# DDB1 DNA damage-binding protein 1 in Homo sapiens [Q16531] (entries 1 to 295 of 1180)

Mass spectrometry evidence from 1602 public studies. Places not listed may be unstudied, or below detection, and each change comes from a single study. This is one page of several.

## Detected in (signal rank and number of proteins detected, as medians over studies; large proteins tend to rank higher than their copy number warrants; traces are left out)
- cervical squamous cell carcinoma cells — #29 of 6300 (1 study)
- fibroblasts (Homo sapiens with Human betaherpesvirus 5) — #61 of 6900 (1 study)
- K029A cells — #67 of 6600 (1 study)
- giant cell tumor of bone cells — #84 of 7000 (1 study)
- MCF7 and T47D cells — #90 of 7400 (1 study)
- osteosarcoma cells — #89 of 7100 (1 study)
- iPSC-derived neuronal cells — #97 of 7600 (1 study)
- NCI-H1568 cells — #97 of 7200 (1 study)
- HBLAK cells — #58 of 2400 (1 study)
- THP-1 macrophages (Homo sapiens with Vaccinia virus) — #100 of 7200 (1 study)
- 293T cells (Homo sapiens with Severe acute respiratory syndrome coronavirus 2) — #120 of 7600 (1 study)
- HFFF2 cells (Homo sapiens with Human betaherpesvirus 5) — #120 of 6800 (1 study)
- KBM-7 cells — #140 of 7500 (1 study)
- MDA-MB-231-LM2 cells — #120 of 5600 (1 study)
- TT cells — #150 of 8100 (1 study)
- osteoblasts — #140 of 7100 (1 study)
- U1 cells (Homo sapiens with Human immunodeficiency virus 1) — #140 of 6400 (1 study)
- SW1710 cells — #88 of 2500 (1 study)
- mesangial cells — #150 of 6800 (1 study)
- LM2 cells — #150 of 7400 (1 study)
- ovarian clear cell carcinoma cells — #140 of 6100 (1 study)
- mammary epithelial and breast cancer cell lines — #120 of 4300 (1 study)
- urothelial tumor cells — #110 of 3700 (1 study)
- D283 Med cells — #180 of 9600 (1 study)
- T2 cells — #130 of 4700 (1 study)
- SNU-C5 cells (Homo sapiens with Escherichia coli) — #180 of 9100 (1 study)
- OCI-Ly1 cells — #170 of 7900 (1 study)
- SNU-C5 cells — #170 of 8000 (1 study)
- bone marrow reticulocytes — #79 of 1700 (1 study)
- reticulocytes — #69 of 1200 (1 study)
- HFFF-TERT fibroblasts (Homo sapiens with Vaccinia virus) — #170 of 6900 (2 studies, 68 to 270)
- HFFF-TERT fibroblasts (Homo sapiens with human cytomegalovirus) — #160 of 5800 (1 study)
- HFFF-TERT fibroblasts — #170 of 6900 (2 studies, 60 to 280)
- fibroblasts (Homo sapiens with Murine respirovirus) — #180 of 7300 (1 study)
- fibroblasts (Homo sapiens with human cytomegalovirus) — #170 of 6600 (1 study)
- BT-474 cells — #160 of 5800 (4 studies, 41 to 460)
- GSC456 glioblastoma stem cells — #190 of 7000 (1 study)
- A549-hACE2 cells — #180 of 6700 (1 study)
- pericytes — #180 of 6500 (1 study)
- pleura — #170 of 5500 (1 study)
- TEX cells — #190 of 6800 (1 study)
- SU.86.86 cells — #200 of 7900 (1 study)
- CHME3 cells — #140 of 3800 (1 study)
- NALM-6 cells — #210 of 8100 (1 study)
- A549-hACE2 cells (Homo sapiens with Severe acute respiratory syndrome coronavirus 2) — #190 of 6700 (1 study)
- WaGa cells (Homo sapiens with Merkel cell polyomavirus) — #150 of 4200 (1 study)
- KYSE-270 cells — #220 of 8300 (1 study)
- urothelial tumoroids — #150 of 3800 (1 study)
- HFFF-TERT fibroblasts (Homo sapiens with Human betaherpesvirus 5) — #200 of 7000 (2 studies, 160 to 240)
- placenta barrier model — #200 of 7000 (1 study)
- Huh7 cells (Homo sapiens with SARS coronavirus) — #200 of 6500 (1 study)
- stem cell-derived cerebral organoids — #180 of 5600 (1 study)
- RC-K8 cells — #220 of 7800 (1 study)
- GP2d cells — #200 of 6200 (1 study)
- SW1463 cells — #240 of 8600 (1 study)
- HSMM-C3 cells — #170 of 4100 (1 study)
- 293T cells — #190 of 5400 (2 studies, 120 to 270)
- BT-549 cells — #200 of 5900 (4 studies, 98 to 1300)
- cultured cancer cells — #240 of 8300 (1 study)
- synovial membrane — #230 of 7000 (1 study)
- CD4+CCR6+ T cells — #190 of 5000 (1 study)
- astrocytes (Homo sapiens with Human immunodeficiency virus 1 with Severe acute respiratory syndrome coronavirus 2) — #210 of 5600 (1 study)
- pericytes (Homo sapiens with Human immunodeficiency virus 1 with Severe acute respiratory syndrome coronavirus 2) — #220 of 6500 (1 study)
- VM-Cub-1 cells — #140 of 2400 (1 study)
- embryoid bodies — #240 of 7200 (1 study)
- kidney tubular epithelial cells — #270 of 9200 (1 study)
- internal thoracic artery endothelial cells — #160 of 3000 (1 study)
- KM12L4a cells — #220 of 5600 (1 study)
- SF188 cells — #150 of 2800 (1 study)
- A549 cells (Homo sapiens with Simian adenovirus Y25 with Severe acute respiratory syndrome coronavirus 2) — #240 of 6400 (1 study)
- lymphoma cell lines — #280 of 9100 (1 study)
- 1BR3-hTERT cells — #260 of 7400 (1 study)
- testis — #180 of 3900 (2 studies, 130 to 240)
- HFFF2 cells — #240 of 6700 (1 study)
- iPSC-derived neural cells — #270 of 8300 (1 study)
- JeKo-1 cells — #220 of 5500 (1 study)
- NCI-H929 cells — #280 of 8500 (1 study)
- MDA-MB-468 cells — #230 of 5600 (5 studies, 120 to 450)
- RERF-LC-KJ cells — #170 of 3300 (1 study)
- 1321N1 cells — #320 of 11000 (1 study)
- MOLT-4 cells — #230 of 5600 (2 studies, 220 to 240)
- SK-N-BE(2) cells (Homo sapiens with Human alphaherpesvirus 3) — #230 of 5600 (1 study)
- PeTa cells — #190 of 3700 (1 study)
- COR-L24 cells — #290 of 8500 (1 study)
- hepatic progenitor cells — #180 of 3400 (1 study)
- LS180 cells — #320 of 11000 (1 study)
- N/TERT-1 keratinocytes — #260 of 6900 (1 study)
- low-grade serous ovarian cancer cells — #180 of 3400 (1 study)
- MKL-1 cells (Homo sapiens with Merkel cell polyomavirus) — #200 of 3900 (1 study)
- pericytes (Homo sapiens with Severe acute respiratory syndrome coronavirus 2) — #260 of 6500 (1 study)
- SNU-423 cells — #260 of 6600 (1 study)
- NCI-H292 cells — #150 of 2000 (1 study)
- A549 cells (Homo sapiens with Human adenovirus C serotype 5) — #240 of 5600 (1 study)
- KG-1a cells — #250 of 6000 (1 study)
- peripheral blood leukocytes — #210 of 4100 (1 study)
- HaCaT cells (Homo sapiens with Human alphaherpesvirus 1) — #250 of 5800 (1 study)
- Patu-T cells — #170 of 2800 (1 study)
- SKOV3-IP1 cells — #260 of 6300 (1 study)
- astrocytes (Homo sapiens with Severe acute respiratory syndrome coronavirus 2) — #250 of 5600 (1 study)
- GAMG cells — #280 of 7000 (2 studies, 250 to 310)
- Hs 578T cells — #250 of 5600 (2 studies, 98 to 400)
- CD34+ hematopoietic stem/progenitor cells — #280 of 7000 (1 study)
- lymphoblastoid cells — #200 of 3600 (2 studies, 150 to 250)
- MAST109 cells — #310 of 8700 (1 study)
- Ewing sarcoma xenograft tumors (Homo sapiens with Mus musculus) — #250 of 5600 (1 study)
- U2OS cells — #230 of 4800 (20 studies, middle half 150 to 500)
- U251 cells — #250 of 5400 (3 studies, 230 to 320)
- QBI-293 cells — #280 of 7000 (1 study)
- HCCLM3 cells — #260 of 5800 (1 study)
- UPMD2 cells — #190 of 3200 (1 study)
- peripheral blood mononuclear cells — #270 of 5900 (5 studies, 120 to 1800)
- bone marrow mesenchymal stem cells — #260 of 5500 (2 studies, 160 to 350)
- Caco-2 cells (Homo sapiens with Severe acute respiratory syndrome coronavirus 2) — #250 of 5100 (4 studies, 200 to 890)
- WM239A cells — #300 of 7200 (1 study)
- pancreatic neuroendocrine neoplasm — #290 of 7000 (1 study)
- ventricular zone — #180 of 2600 (1 study)
- SiHa cells (Homo sapiens with Human papillomavirus type 16) — #220 of 3900 (1 study)
- SeAx cells — #210 of 3500 (1 study)
- iPS cells — #210 of 3400 (5 studies, 190 to 680)
- acute myeloid leukemia cells — #230 of 4300 (1 study)
- A673 cells — #280 of 5900 (2 studies, 210 to 340)
- embryonic stem cells — #300 of 7100 (6 studies, 220 to 1000)
- liver sinusoidal endothelial cells — #300 of 6800 (1 study)
- NB1 cells — #330 of 8300 (2 studies, 110 to 560)
- KCNR cells — #340 of 8700 (1 study)
- nasal mucosa — #230 of 4000 (1 study)
- Merkel cell carcinoma xenograft tumor (Homo sapiens with Mus musculus) — #380 of 11000 (1 study)
- iPSC-derived retinal pigment epithelium — #330 of 7600 (1 study)
- oocytes — #160 of 1900 (1 study)
- LS1034 cells — #340 of 7900 (1 study)
- medulloblastoma — #330 of 7700 (2 studies, 250 to 410)
- PC-3 cells — #290 of 5800 (10 studies, middle half 250 to 400)
- astrocytes — #240 of 4000 (3 studies, 230 to 620)
- cerebral organoids — #280 of 5400 (9 studies, middle half 220 to 360)
- Burkitt lymphoma tumor — #270 of 4900 (1 study)
- SW1990 cells — #320 of 7000 (1 study)
- SW48 cells — #220 of 3400 (1 study)
- naive T cells — #280 of 5400 (1 study)
- SW480 and SW620 cells — #230 of 3700 (1 study)
- BxPC-3 cells — #220 of 3300 (3 studies, 220 to 310)
- CD34+ bone marrow cells — #250 of 4100 (1 study)
- SET-2 cells — #300 of 5900 (1 study)
- OKF6/TERT1 cells — #250 of 4100 (1 study)
- UM-UC-3 cells — #250 of 4100 (2 studies, 150 to 360)
- BJ-5ta cells — #310 of 6400 (1 study)
- Mast97 cells — #370 of 8700 (1 study)
- RKO cells — #290 of 5200 (9 studies, middle half 230 to 400)
- Huh7 cells (Homo sapiens with MERS coronavirus) — #330 of 6900 (1 study)
- iPSC-derived cardioids — #270 of 4600 (1 study)
- A549 cells (Homo sapiens with Influenza B virus) — #300 of 5300 (1 study)
- PNT1A cells — #300 of 5300 (1 study)
- UPMM3 cells — #230 of 3200 (1 study)
- 1411H cells — #190 of 2100 (1 study)
- Ewing sarcoma cells — #350 of 7300 (1 study)
- enteroids — #320 of 6300 (1 study)
- LP-1 cells — #370 of 8100 (1 study)
- OMM2.3 cells — #240 of 3300 (1 study)
- CCRF-CEM cells — #250 of 3600 (1 study)
- HCA2 fibroblasts — #180 of 2000 (1 study)
- LUHMES cells — #280 of 4700 (2 studies, 130 to 440)
- MEL202 R625G-DEG cells — #370 of 7900 (1 study)
- T47D cells — #270 of 4300 (8 studies, middle half 86 to 620)
- lentoid bodies — #390 of 8700 (1 study)
- C-28/I2 cells — #260 of 3800 (1 study)
- MDA-MB-435 cells — #190 of 2000 (1 study)
- UPMM2 cells — #230 of 3000 (1 study)
- brain microvascular endothelial cells — #300 of 4900 (5 studies, 270 to 570)
- P12-ICHIKAWA cells — #250 of 3300 (1 study)
- HPB-ALL cells — #240 of 3200 (1 study)
- adipose tissue mast cells — #230 of 3000 (1 study)
- LNCaP AI cells — #350 of 6700 (1 study)
- memory T cells — #320 of 5500 (1 study)
- HCT116 cells — #310 of 5100 (34 studies, middle half 220 to 450)
- CD8+ CAR-T cells — #340 of 6400 (1 study)
- Hep3B2.1-7 cells — #350 of 6600 (1 study)
- pancreatic duct-like organoids — #310 of 5200 (2 studies, 260 to 370)
- SW480 cells — #350 of 6500 (9 studies, middle half 260 to 510)
- SEM cells — #390 of 8100 (1 study)
- melanoma — #370 of 7300 (3 studies, 340 to 1200)
- H9 embryonic stem cells — #290 of 4600 (1 study)
- renal proximal tubular epithelial cells (Homo sapiens with BK polyomavirus) — #380 of 7500 (1 study)
- LM3 cells — #320 of 5300 (1 study)
- renal proximal tubular epithelial cells — #380 of 7500 (1 study)
- OPM-2 cells — #400 of 8100 (1 study)
- thymus — #240 of 3100 (1 study)
- LOUCY cells — #270 of 3600 (1 study)
- SW620 cells — #320 of 5000 (6 studies, 200 to 600)
- HL-60 cells — #300 of 4600 (6 studies, 190 to 580)
- A-498 cells — #330 of 5300 (2 studies, 220 to 430)
- SCC13 cells — #300 of 4400 (1 study)
- JJN-3 cells — #410 of 8400 (1 study)
- SK-N-SH cells — #260 of 3300 (1 study)
- SD-1 cells — #340 of 5700 (1 study)
- H4 neuroglioma cells — #260 of 3500 (1 study)
- skin-derived mast cells — #290 of 4100 (1 study)
- HepAD38 cells — #300 of 4400 (1 study)
- differentiated neural progenitor cells — #350 of 5900 (1 study)
- A549 cells (Homo sapiens with Influenza A virus) — #380 of 7100 (4 studies, 280 to 730)
- skin mast cells — #240 of 2900 (1 study)
- bladder cancer cell lines — #320 of 4900 (1 study)
- RH36 cells — #300 of 4300 (1 study)
- SCaBER cells — #340 of 5400 (1 study)
- CD4+ CAR-T cells — #340 of 5100 (1 study)
- medulloblastoma tumor — #430 of 8300 (1 study)
- PC-3 and PC-3M cells — #240 of 2600 (1 study)
- telencephalic organoids — #370 of 5900 (1 study)
- HLE-B3 cells — #330 of 4600 (1 study)
- PSN1 cells — #450 of 8900 (1 study)
- HAP1 cells — #400 of 7000 (12 studies, middle half 200 to 540)
- iPSC-derived astrocytes (Homo sapiens with JC polyomavirus) — #420 of 7600 (1 study)
- THP-1 cells (Homo sapiens with Semliki Forest virus) — #340 of 4900 (1 study)
- gastric cancer cell lines — #420 of 7500 (1 study)
- SIG-M5 cells — #370 of 5800 (1 study)
- HEK293 cells — #350 of 5300 (54 studies, middle half 290 to 530)
- lymph node perfusate — #190 of 1500 (1 study)
- ALL-SIL cells — #280 of 3300 (1 study)
- CHLA-266 cells — #260 of 2700 (1 study)
- epidermis — #240 of 2400 (2 studies, 140 to 340)
- EOL-1 cells — #380 of 5900 (1 study)
- MM6 cells — #380 of 5900 (1 study)
- OCI-AML5 cells — #380 of 5900 (1 study)
- hTERT RPE-1 cells — #420 of 7100 (3 studies, 320 to 760)
- SK-N-BE(2) cells — #400 of 6600 (2 studies, 220 to 580)
- NT2-D1 cells — #350 of 4800 (1 study)
- NCM460 cells — #180 of 1300 (1 study)
- 92-1 cells — #270 of 2900 (1 study)
- A549-ACE2 cells — #380 of 5700 (3 studies, 140 to 1000)
- H1792 cells — #270 of 2900 (1 study)
- WPMY-1 cells — #280 of 3100 (1 study)
- HPNE cells — #360 of 4900 (1 study)
- cancer cell lines — #420 of 6900 (2 studies, 180 to 670)
- DKFZ-BT66 cells — #390 of 5700 (1 study)
- HFF-1 cells (Homo sapiens with Human betaherpesvirus 5) — #360 of 5100 (1 study)
- soleus muscle — #350 of 4700 (2 studies, 230 to 480)
- N/TERT keratinocytes — #350 of 4700 (1 study)
- urothelial cells (Homo sapiens with BK polyomavirus) — #450 of 7500 (1 study)
- LN-229 cells — #230 of 2000 (2 studies, 120 to 340)
- HEK293 Flp-In cells — #470 of 8400 (1 study)
- cancer-associated fibroblasts — #420 of 6700 (2 studies, 380 to 460)
- ME-1 cells — #390 of 5800 (1 study)
- induced pluripotent stem cells — #440 of 7000 (20 studies, middle half 340 to 570)
- peripheral blood leukemia cells — #390 of 5600 (3 studies, 360 to 400)
- NCI-H1650 cells — #300 of 3300 (1 study)
- T-REx-293 cells — #450 of 7100 (2 studies, 280 to 610)
- RS4;11 cells — #400 of 5800 (1 study)
- midbrain organoids — #350 of 4400 (2 studies, 310 to 400)
- PEER cells — #310 of 3400 (1 study)
- Jurkat cells — #410 of 5900 (18 studies, middle half 220 to 610)
- SKM-1 cells — #410 of 6000 (1 study)
- SaOS-2 cells — #450 of 7000 (1 study)
- DKFZ-BT40 cells — #400 of 5600 (1 study)
- dermal microvascular endothelial cells — #440 of 6700 (2 studies, 220 to 660)
- AGS cells — #390 of 5300 (3 studies, 360 to 430)
- urothelial cells — #470 of 7500 (1 study)
- ML-2 cells — #410 of 5800 (1 study)
- triple-negative breast cancer cells — #260 of 2300 (1 study)
- cortical organoids — #380 of 4800 (5 studies, 170 to 590)
- choroid plexus organoids — #430 of 6300 (1 study)
- HEL92.1.7 cells — #420 of 5800 (1 study)
- HUVEC-CS cells — #420 of 5900 (1 study)
- OCI-AML2 cells — #400 of 5200 (2 studies, 350 to 450)
- hepatic stellate cells — #440 of 6400 (1 study)
- MRC-5 cells (Homo sapiens with Simian adenovirus Y25 with Severe acute respiratory syndrome coronavirus 2) — #420 of 5900 (1 study)
- A549-ACE2 cells (Homo sapiens with Severe acute respiratory syndrome coronavirus 2) — #420 of 5700 (3 studies, 200 to 1100)
- Calu-3 cells — #480 of 7400 (2 studies, 190 to 760)
- neural stem cell spheroids — #280 of 2600 (1 study)
- TIG-3 cells — #450 of 6700 (1 study)
- UT-7 cells — #420 of 5900 (1 study)
- Mono-Mac-6 cells — #430 of 6000 (1 study)
- cerebral thrombus — #130 of 530 (1 study)
- HEK293T cells — #400 of 5100 (48 studies, middle half 260 to 740)
- OECM-1 cells — #450 of 6700 (1 study)
- KURAMOCHI cells — #400 of 5100 (1 study)
- KG-1 cells — #430 of 6000 (1 study)
- pheochromocytoma cells — #340 of 3600 (1 study)
- HSB-2 cells — #320 of 3300 (1 study)
- BT12 cells — #270 of 2400 (1 study)
- MOLT-16 cells — #320 of 3400 (1 study)
- Tig120 fibroblasts — #330 of 3500 (1 study)
- SH-SY5Y cells — #470 of 7100 (16 studies, middle half 270 to 620)
- MCF7 cells — #360 of 4100 (38 studies, middle half 190 to 520)
- U-87 MG cells — #410 of 5200 (4 studies, 100 to 620)
- iPSC-derived cardiac cells — #470 of 6800 (1 study)
- Flp-In 293 cells — #500 of 7700 (1 study)
- A549 cells — #450 of 6200 (33 studies, middle half 280 to 710)
- hepatocyte-like cells — #330 of 3300 (1 study)
- SK-N-SH cells (Homo sapiens with Japanese encephalitis virus) — #320 of 3200 (1 study)
- MIA PaCa-2 cells — #410 of 5100 (13 studies, middle half 300 to 670)
- Calu-3 cells (Homo sapiens with Severe acute respiratory syndrome coronavirus 2) — #490 of 7400 (4 studies, 140 to 860)
- SUM159PT cells — #430 of 5600 (6 studies, 130 to 830)
- SK-N-SH cells (Homo sapiens with West Nile virus) — #330 of 3200 (1 study)
- neural stem cells — #530 of 8400 (2 studies, 480 to 580)
- HBEC3-KT cells — #390 of 4600 (1 study)
- retinal pigment epithelium — #490 of 7100 (1 study)
- peripheral blood AML blasts — #430 of 5500 (1 study)